QUA3 – Probable pectin methyltransferase QUA3 in Arabidopsis thaliana

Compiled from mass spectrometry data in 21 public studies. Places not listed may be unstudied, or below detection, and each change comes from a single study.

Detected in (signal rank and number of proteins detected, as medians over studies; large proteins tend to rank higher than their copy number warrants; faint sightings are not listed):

* cell suspension culture [no. 720 of 4800 (1 study)]
* cultured cells [no. 1600 of 5100 (2 studies, 730 to 2400)]
* mature pollen [no. 2300 of 3700 (1 study)]
* seedling [no. 2800 of 5400 (4 studies, 1400 to 4200)]
* whole plant [no. 3600 of 7100 (2 studies, 2300 to 4900)]
* leaf [no. 2800 of 4300 (1 study)]
* shoot [no. 2900 of 4400 (3 studies, 2200 to 4100)]
* root [no. 3400 of 5700 (4 studies, 1900 to 4600)]
* seed [no. 4200 of 7800 (1 study)]

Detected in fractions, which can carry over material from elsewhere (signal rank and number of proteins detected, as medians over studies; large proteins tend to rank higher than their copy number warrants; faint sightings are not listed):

* root, plasma membrane [no. 380 of 4800 (1 study)]
* seed, monosomes [no. 1200 of 6300 (1 study)]
* seed, polysomes [no. 1500 of 5300 (1 study)]

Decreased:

* imbibed (48 h) vs after-ripened seeds, monosomal fraction — seeds of Arabidopsis thaliana accession Cvi-0 — 4.2x (n=3)
* Cvi-0 vs Col-0, imbibed seeds, polysomal fraction — seeds of Arabidopsis thaliana accession Cvi-0 vs seeds of Arabidopsis thaliana accession Col-0 — 2.5x (n=3)
* nitrogen starvation vs control with nitrogen — Arabidopsis thaliana Col-0 plants — 1.8x (n=4)
* carbon starvation vs control with carbon, in atg8 nine-gene mutant — Arabidopsis thaliana plants — 1.9x (n=4)

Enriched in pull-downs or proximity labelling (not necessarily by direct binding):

* CASP1-TurboID vs cytosolic TurboID — streptavidin pull-downs from roots of Arabidopsis thaliana seedlings fed biotin — 9.5x (n=3)

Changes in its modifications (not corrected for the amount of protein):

* K10 ubiquitination (K-ε-GG) (Q93W95): dexamethasone (10 µM, 6 h, VND7 induction) vs mock, in VND7-VP16-GR line — 10-day-old Arabidopsis thaliana seedlings — 3.2x higher (n=4)